Plasma lipidome of non-diabetic male FVB/NJ mice (1 to 164 of 657)

Plasma was taken by cardiac puncture from adult male FVB/NJ mice about 22 weeks old. At 6 weeks of age they had received five daily injections of citrate buffer, the vehicle used for streptozotocin in diabetes models, so they serve as non-diabetic controls. Lipids were measured with a targeted reversed-phase LC-MS/MS panel in positive ion mode, which covers only the species on its transition list.

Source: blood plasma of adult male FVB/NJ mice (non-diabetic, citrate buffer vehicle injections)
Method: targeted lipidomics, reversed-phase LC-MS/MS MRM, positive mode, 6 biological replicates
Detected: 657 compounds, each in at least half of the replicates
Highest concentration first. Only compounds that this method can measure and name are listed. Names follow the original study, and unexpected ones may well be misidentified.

| rank | name |
| --- | --- |
| 1 | CE 18:2 |
| 2 | CE 20:4 |
| 3 | Cholesterol |
| 4 | CE 22:6 |
| 5 | PC 16:0_18:2 |
| 6 | CE 18:1 |
| 7 | PC 18:0_18:2 |
| 8 | TG 52:3 |
| 9 | PC 16:0_18:1 |
| 10 | LPC 16:0 |
| 11 | PC 16:0_20:4 |
| 12 | TG 52:2 |
| 13 | PC 16:0_22:6 |
| 14 | PI 18:0_20:4 |
| 15 | PC 18:0_20:4 |
| 16 | LPC 18:0 |
| 17 | TG 52:4 |
| 18 | TG 54:5 |
| 19 | LPC 18:2 |
| 20 | TG 54:4 |
| 21 | PC 18:1_18:2 |
| 22 | CE 16:0 |
| 23 | TG 54:6 |
| 24 | TG 56:7 |
| 25 | TG 18:2_34:2 |
| 26 | TG 50:2 |
| 27 | PC 16:0_20:3 |
| 28 | TG 50:1 |
| 29 | TG 56:8 |
| 30 | PC 18:0_22:6 |
| 31 | TG 50:3 |
| 32 | FA 16:0 |
| 33 | TG 18:1_36:2 |
| 34 | TG 54:3 |
| 35 | LPC 18:1 |
| 36 | CE 20:3 |
| 37 | FA 18:1 |
| 38 | PC 18:0_18:1 |
| 39 | TG 52:5 |
| 40 | TG 56:6 |
| 41 | PC 38:5 |
| 42 | LPC 20:4 |
| 43 | FA 18:2 |
| 44 | DG 18:1_18:1 |
| 45 | TG 18:2_36:2 |
| 46 | CE 16:1 |
| 47 | TG 58:8 |
| 48 | TG 54:7 |
| 49 | SM 18:1;O2/16:0 |
| 50 | SM 18:1;O2/24:1 |
| 51 | PC 18:0_20:3 |
| 52 | TG 58:9 |
| 53 | TG 22:6_34:2 |
| 54 | PC 16:0_16:0 |
| 55 | PC 18:2_18:2 |
| 56 | TG 54:2 |
| 57 | CE 18:3 |
| 58 | PC 18:1_18:1 |
| 59 | FA 18:0 |
| 60 | TG 22:6_34:1 |
| 61 | DG 18:1_18:2 |
| 62 | LPC 22:6 |
| 63 | TG 52:1 |
| 64 | TG 58:10 |
| 65 | PC 18:1_22:6 |
| 66 | FA 20:4 |
| 67 | TG 56:9 |
| 68 | DG 16:0_18:1 |
| 69 | PI 18:0_20:3 |
| 70 | SM 18:1;O2/22:0 or SM 16:1;O2/24:0 |
| 71 | PC 17:0_18:2 |
| 72 | PI 36:2 |
| 73 | TG 50:4 |
| 74 | TG 20:4_34:2 |
| 75 | PI 16:0_20:4 |
| 76 | CE 20:5 |
| 77 | TG 20:4_34:1 |
| 78 | TG 16:1_36:3 |
| 79 | TG 22:6_36:3 |
| 80 | PC 16:0_18:3 |
| 81 | PE 16:0_22:6 |
| 82 | PC 38:6 |
| 83 | TG 48:2 |
| 84 | FA 22:6 |
| 85 | TG 51:2 |
| 86 | TG 18:3_34:2 |
| 87 | PC 38:2 |
| 88 | TG 20:4_36:3 |
| 89 | TG 22:6_36:2 |
| 90 | TG 18:3_36:3 |
| 91 | TG 18:3_34:1 |
| 92 | DG 16:0_18:2 |
| 93 | PC 16:1_18:2 |
| 94 | SM 42:3;O2 |
| 95 | PE 18:0_20:4 |
| 96 | CE 22:5 |
| 97 | TG 18:2_36:1 |
| 98 | PC 32:1 |
| 99 | TG 18:0_36:2 |
| 100 | LPC 20:3 |
| 101 | SM 18:1;O2/24:0 |
| 102 | TG 48:1 |
| 103 | PE P-16:0/22:6 |
| 104 | TG 22:6_36:4 |
| 105 | PI 38:5 |
| 106 | TG 20:1_34:1 |
| 107 | TG 48:0 |
| 108 | TG 20:4_36:2 |
| 109 | TG 18:3_36:2 |
| 110 | PC 16:0_18:0 |
| 111 | FA 16:1 |
| 112 | PC O-34:1 |
| 113 | SM 18:2;O2/16:0 |
| 114 | PE P-18:0/22:6 |
| 115 | PC 16:0_20:5 |
| 116 | PE O-18:0/22:6 |
| 117 | PC P-16:0/18:0 |
| 118 | TG 20:4_36:4 |
| 119 | SM 18:2;O2/22:0 |
| 120 | PC 17:0_20:4 |
| 121 | PE 18:0_18:2 |
| 122 | TG 22:6_34:3 |
| 123 | TG 22:5_34:1 |
| 124 | TG 22:5_34:2 |
| 125 | PC O-16:0/20:4 |
| 126 | PC 18:1_20:3 |
| 127 | TG 20:3_34:1 |
| 128 | LPI 20:4 |
| 129 | CE 22:6;O |
| 130 | LPE 18:0 |
| 131 | DG 18:1_22:6 |
| 132 | TG 20:5_34:2 |
| 133 | TG 48:3 |
| 134 | PC O-34:2 |
| 135 | DG 18:2_18:2 |
| 136 | PE O-16:0/22:6 |
| 137 | PI 18:0_22:6 |
| 138 | LPE 22:6 |
| 139 | PC 33:2 |
| 140 | TG 54:1 |
| 141 | TG 53:2 |
| 142 | PC 40:8 |
| 143 | PE 18:0_22:6 |
| 144 | PE 38:5 |
| 145 | DG 18:2_22:6 |
| 146 | PC 18:0_22:5 or PC 20:1_20:4 |
| 147 | LPE 16:0 |
| 148 | SM 18:1;O2/23:0 or SM 17:1;O2/24:0 |
| 149 | PE 16:0_18:2 |
| 150 | LPC 19:0 |
| 151 | PC O-38:5 |
| 152 | PE 16:0_20:4 |
| 153 | CE 18:0 |
| 154 | LPC 20:0 |
| 155 | TG 20:5_36:3 |
| 156 | TG 20:5_34:1 |
| 157 | TG 18:1_35:1 |
| 158 | LPC 16:1 |
| 159 | DG 18:0_18:1 |
| 160 | DG 18:0_18:2 |
| 161 | CE 15:0 |
| 162 | PI 18:0_18:1 |
| 163 | DG 18:1_20:4 |
| 164 | SM 16:1;O2/24:1 |

Cholesteryl esters and free cholesterol lead the list, with cholesteryl linoleate (CE 18:2) the most abundant, followed by CE 20:4, free cholesterol and CE 22:6, as expected for lipoprotein-rich mouse plasma. Palmitoyl- and stearoyl-containing phosphatidylcholines, lysophosphatidylcholines and C52–C54 triacylglycerols make up most of the rest of the upper ranks. Acylcarnitines, ceramides and gangliosides sit near the bottom.